**Mytilus galloprovincialis aldehyde dehydrogenase (NAD(+)) (MGAL_10B092380A)**

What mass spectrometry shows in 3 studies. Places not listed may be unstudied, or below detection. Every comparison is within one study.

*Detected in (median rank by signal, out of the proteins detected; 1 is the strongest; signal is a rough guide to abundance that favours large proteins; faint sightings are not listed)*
- hemocytes — rank 620 of 1100 (1 study)
- gill — rank 1400 of 3600 (1 study)
- oocytes — rank 1700 of 2700 (1 study)